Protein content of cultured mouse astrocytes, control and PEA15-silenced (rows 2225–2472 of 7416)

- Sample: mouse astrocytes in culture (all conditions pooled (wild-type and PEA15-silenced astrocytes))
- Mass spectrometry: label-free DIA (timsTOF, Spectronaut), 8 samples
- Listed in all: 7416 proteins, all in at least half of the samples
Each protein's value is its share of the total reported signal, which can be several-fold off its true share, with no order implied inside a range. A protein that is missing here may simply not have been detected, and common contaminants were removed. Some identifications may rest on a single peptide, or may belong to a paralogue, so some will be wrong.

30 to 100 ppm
gene	protein_name
Abce1	ATP-binding cassette sub-family E member 1
Abhd16a	Phosphatidylserine lipase ABHD16A
Adnp	Activity-dependent neuroprotector homeobox protein
Adpgk	ADP-dependent glucokinase
Afdn	Afadin
Afg1l	AFG1-like ATPase
Aimp2	Aminoacyl tRNA synthase complex-interacting multifunctional protein 2
Alg2	Alpha-1,3/1,6-mannosyltransferase ALG2
Ano10	Anoctamin-10
Ap1b1	AP-1 complex subunit beta-1
Apmap	Adipocyte plasma membrane-associated protein
Arf6	ADP-ribosylation factor 6
Arfgap1	ADP-ribosylation factor GTPase-activating protein 1
Arhgef4	Rho guanine nucleotide exchange factor 4
Arl1	ADP-ribosylation factor-like protein 1
Armc10	Armadillo repeat-containing protein 10
Arpc1a	Actin-related protein 2/3 complex subunit 1A
Arpin	Arpin
B2m	Beta-2-microglobulin
Bak1	Bcl-2 homologous antagonist/killer
Bcr	Breakpoint cluster region protein
Blvrb	Flavin reductase (NADPH)
C1qa	Complement C1q subcomponent subunit A
Ca5b	Carbonic anhydrase 5B, mitochondrial
Cadm2	Cell adhesion molecule 2
Cap2	Adenylyl cyclase-associated protein 2
Card19	Caspase recruitment domain-containing protein 19
Carnmt1	Carnosine N-methyltransferase
Ccar1	Cell division cycle and apoptosis regulator protein 1
Ccny	Cyclin-Y
Cd44	CD44 antigen
Cdc42bpa	Serine/threonine-protein kinase MRCK alpha
Cdk17	Cyclin-dependent kinase 17
Cdkn2c	Cyclin-dependent kinase 4 inhibitor C
Cfap251	Cilia- and flagella-associated protein 251
Cln5	Bis(monoacylglycero)phosphate synthase CLN5
Clptm1l	Lipid scramblase CLPTM1L
Cnnm3	Metal transporter CNNM3
Cnot10	CCR4-NOT transcription complex subunit 10
Cnrip1	CB1 cannabinoid receptor-interacting protein 1
Cobl	Protein cordon-bleu
Coq10b	Coenzyme Q-binding protein COQ10 homolog B, mitochondrial
Cpne8	Copine-8
Csnk1d	Casein kinase I isoform delta
Cstf3	Cleavage stimulation factor subunit 3
Cul9	Cullin-9
Cwc27	Spliceosome-associated protein CWC27 homolog
Cyp4v2	Cytochrome P450 4V2
Cyrib	CYFIP-related Rac1 interactor B
Czib	CXXC motif containing zinc binding protein
Dctn6	Dynactin subunit 6
Ddx50	ATP-dependent RNA helicase DDX50
Dennd2b	DENN domain-containing protein 2B
Dhrs4	Dehydrogenase/reductase SDR family member 4
Diaph1	Protein diaphanous homolog 1
Dkc1	H/ACA ribonucleoprotein complex subunit DKC1
Dmac1	Distal membrane-arm assembly complex protein 1
Dnaja4	DnaJ homolog subfamily A member 4
Dnajc7	DnaJ homolog subfamily C member 7
Dnttip1	Deoxynucleotidyltransferase terminal-interacting protein 1
Dpp9	Dipeptidyl peptidase 9
Dpy19l3	Protein C-mannosyl-transferase DPY19L3
Egfr	Epidermal growth factor receptor
Eif2d	Eukaryotic translation initiation factor 2D
Eif3g	Eukaryotic translation initiation factor 3 subunit G
Eipr1	EARP and GARP complex-interacting protein 1
Elmo1	Engulfment and cell motility protein 1
Emd	Emerin
Eps15l1	Epidermal growth factor receptor substrate 15-like 1
Erlin1	Erlin-1
Far1	Fatty acyl-CoA reductase 1
Farp1	FERM, ARHGEF and pleckstrin domain-containing protein 1
Fen1	Flap endonuclease 1
Fhod1	FH1/FH2 domain-containing protein 1
Fubp1	Far upstream element-binding protein 1
Fut11	GDP-fucose protein O-fucosyltransferase 4
Gab1	GRB2-associated-binding protein 1
Galc	Galactocerebrosidase
Galk2	N-acetylgalactosamine kinase
Galm	Galactose mutarotase
Galnt16	Polypeptide N-acetylgalactosaminyltransferase 16
Gdpd2	Glycerophosphoinositol inositolphosphodiesterase GDPD2
Gfpt1	Glutamine--fructose-6-phosphate aminotransferase [isomerizing] 1
Gmppa	Mannose-1-phosphate guanylyltransferase regulatory subunit alpha
Gna12	Guanine nucleotide-binding protein subunit alpha-12
Gng10	Guanine nucleotide-binding protein G(I)/G(S)/G(O) subunit gamma-10
Gnpat	Dihydroxyacetone phosphate acyltransferase
Gnpda1	Glucosamine-6-phosphate deaminase 1
Gnpda2	Glucosamine-6-phosphate deaminase 2
Gpnmb	Transmembrane glycoprotein NMB
Gps1	COP9 signalosome complex subunit 1
Hbs1l	HBS1-like protein
Hdac10	Polyamine deacetylase HDAC10
Hdhd5	Haloacid dehalogenase-like hydrolase domain-containing 5
Hmbs	Porphobilinogen deaminase
Hmgb3	High mobility group protein B3
Hmgcs1	Hydroxymethylglutaryl-CoA synthase, cytoplasmic
Hmgn1	Non-histone chromosomal protein HMG-14
Hspb8	Heat shock protein beta-8
Hspbp1	Hsp70-binding protein 1
Htra2	Serine protease HTRA2, mitochondrial
Ifi35	Interferon-induced 35 kDa protein homolog
Ift122	Intraflagellar transport protein 122 homolog
Ift172	Intraflagellar transport protein 172 homolog
Igf2bp2	Insulin-like growth factor 2 mRNA-binding protein 2
Igf2bp3	Insulin-like growth factor 2 mRNA-binding protein 3
Irf2	Interferon regulatory factor 2
Irf2bpl	Probable E3 ubiquitin-protein ligase IRF2BPL
Irgm1	Immunity-related GTPase family M protein 1
Ivd	Isovaleryl-CoA dehydrogenase, mitochondrial
Iws1	Protein IWS1 homolog
Klc1	Kinesin light chain 1
Klhdc9	Kelch domain-containing protein 9
Klhl22	Kelch-like protein 22
Kpna1	Importin subunit alpha-5
L3hypdh	Trans-L-3-hydroxyproline dehydratase
Lhpp	Phospholysine phosphohistidine inorganic pyrophosphate phosphatase
Lnpep	Leucyl-cystinyl aminopeptidase
Lrch3	DISP complex protein LRCH3
Lrrc1	Leucine-rich repeat-containing protein 1
Lzic	Protein LZIC
Magoh	Protein mago nashi homolog
Manba	Beta-mannosidase
Map1lc3a	Microtubule-associated protein 1 light chain 3 alpha
Map2	Microtubule-associated protein 2
Map2k4	Dual specificity mitogen-activated protein kinase kinase 4
Mapk8ip3	C-Jun-amino-terminal kinase-interacting protein 3
Mapkapk3	MAP kinase-activated protein kinase 3
Mcm4	DNA replication licensing factor MCM4
Mcu	Calcium uniporter protein, mitochondrial
Mettl26	Methyltransferase-like 26
Mon2	Protein MON2 homolog
Mras	Ras-related protein M-Ras
Mrpl16	Large ribosomal subunit protein uL16m
Mrpl4	Large ribosomal subunit protein uL4m
Mrpl49	Large ribosomal subunit protein mL49
Mrps23	Small ribosomal subunit protein mS23
Msh6	DNA mismatch repair protein Msh6
Msrb2	Methionine-R-sulfoxide reductase B2, mitochondrial
Msto1	Protein misato homolog 1
Mtmr6	Phosphatidylinositol-3,5-bisphosphate 3-phosphatase MTMR6
Myo1f	Unconventional myosin-If
Ndufb3	NADH dehydrogenase [ubiquinone] 1 beta subcomplex subunit 3
Nenf	Neudesin
Npm3	Nucleoplasmin-3
Nqo1	NAD(P)H dehydrogenase [quinone] 1
Nup214	Nuclear pore complex protein Nup214
Nup50	Nuclear pore complex protein Nup50
Nup54	Nuclear pore complex protein Nup54
Nup58	Nucleoporin p58/p45
Nup98	Nuclear pore complex protein Nup98-Nup96
Obsl1	Obscurin-like protein 1
Osbpl1a	Oxysterol-binding protein-related protein 1
P01631	Ig kappa chain V-II region 26-10
Pacc1	Proton-activated chloride channel
Paf1	RNA polymerase II-associated factor 1 homolog
Palm	Paralemmin-1
Pcdhga4	Protocadherin gamma-A4
Pcyt1b	Choline-phosphate cytidylyltransferase B
Pdk3	[Pyruvate dehydrogenase (acetyl-transferring)] kinase isozyme 3, mitochondrial
Pgm2	Phosphopentomutase
Pi4k2a	Phosphatidylinositol 4-kinase type 2-alpha
Pi4kb	Phosphatidylinositol 4-kinase beta
Pisd	Phosphatidylserine decarboxylase proenzyme, mitochondrial
Pkd2	Polycystin-2
Pld2	Phospholipase D2
Plekha2	Pleckstrin homology domain-containing family A member 2
Pltp	Phospholipid transfer protein
Polr2c	DNA-directed RNA polymerase II subunit RPB3
Ppox	Protoporphyrinogen oxidase
Ppp1r9b	Neurabin-2
Ppp2r5e	Serine/threonine-protein phosphatase 2A 56 kDa regulatory subunit epsilon isoform
Ppt2	Lysosomal thioesterase PPT2
Prss23	Serine protease 23
Prune1	Exopolyphosphatase PRUNE1
Psmb5	Proteasome subunit beta type-5
Psmd8	26S proteasome non-ATPase regulatory subunit 8
Ptk2	Focal adhesion kinase 1
Ptpn2	Tyrosine-protein phosphatase non-receptor type 2
Pycr3	Pyrroline-5-carboxylate reductase 3
Q9CWB7	Glutaredoxin-like protein C5orf63 homolog
Qrich1	Transcriptional regulator QRICH1
Rab23	Ras-related protein Rab-23
Rab7b	Ras-related protein Rab-7b
Rcn1	Reticulocalbin-1
Rer1	Protein RER1
Retreg3	Reticulophagy regulator 3
Rhot2	Mitochondrial Rho GTPase 2
Rnps1	RNA-binding protein with serine-rich domain 1
Rpl10	Large ribosomal subunit protein uL16
Rpl9	Large ribosomal subunit protein uL6
Rpp40	Ribonuclease P protein subunit p40
Rraga	Ras-related GTP-binding protein A
S100b	Protein S100-B
Sart3	Spliceosome associated factor 3, U4/U6 recycling protein
Sccpdh	Saccharopine dehydrogenase-like oxidoreductase
Sec11a	Signal peptidase complex catalytic subunit SEC11A
Septin8	Septin-8
Serpinb8	Serpin B8
Sh2b1	SH2B adapter protein 1
Siglec1	Sialoadhesin
Slc25a21	Mitochondrial 2-oxodicarboxylate carrier
Slco1a4	Solute carrier organic anion transporter family member 1A4
Smarcc2	SWI/SNF complex subunit SMARCC2
Smc1a	Structural maintenance of chromosomes protein 1A
Snap23	Synaptosomal-associated protein 23
Snrnp40	U5 small nuclear ribonucleoprotein 40 kDa protein
Snx15	Sorting nexin-15
Snx4	Sorting nexin-4
Spg7	Mitochondrial inner membrane m-AAA protease component paraplegin
Sphk2	Sphingosine kinase 2
Sqle	Squalene monooxygenase
Srp14	Signal recognition particle 14 kDa protein
Srpra	Signal recognition particle receptor subunit alpha
Ston2	Stonin-2
Stt3b	Dolichyl-diphosphooligosaccharide--protein glycosyltransferase subunit STT3B
Syn2	Synapsin-2
Taco1	Translational activator of cytochrome c oxidase 1
Tamm41	Phosphatidate cytidylyltransferase, mitochondrial
Tbcel	Tubulin-specific chaperone cofactor E-like protein
Thyn1	Thymocyte nuclear protein 1
Timm9	Mitochondrial import inner membrane translocase subunit Tim9
Tmem138	Transmembrane protein 138
Tmem14c	Transmembrane protein 14C
Tor1aip2	Torsin-1A-interacting protein 2
Tpk1	Thiamine pyrophosphokinase 1
Trappc10	Trafficking protein particle complex subunit 10
Trappc6b	Trafficking protein particle complex subunit 6B
Trim25	E3 ubiquitin/ISG15 ligase TRIM25
Trim3	Tripartite motif-containing protein 3
Ttc38	Tetratricopeptide repeat protein 38
Tubgcp3	Gamma-tubulin complex component 3
Ube2d3	Ubiquitin-conjugating enzyme E2 D3
Ube2o	(E3-independent) E2 ubiquitin-conjugating enzyme UBE2O
Ube3a	Ubiquitin-protein ligase E3A
Ubfd1	Ubiquitin domain-containing protein UBFD1
Ubl4a	Ubiquitin-like protein 4A
Ubqln2	Ubiquilin-2
Usp39	Ubiquitin carboxyl-terminal hydrolase 39
Vps25	Vacuolar protein-sorting-associated protein 25
Wbp11	WW domain-binding protein 11
Wdfy3	WD repeat and FYVE domain-containing protein 3
Wdr91	WD repeat-containing protein 91
Xxylt1	Xyloside xylosyltransferase 1
Yap1	Transcriptional coactivator YAP1
Zfyve26	Zinc finger FYVE domain-containing protein 26
Znf326	DBIRD complex subunit ZNF326
Zswim8	Zinc finger SWIM domain-containing protein 8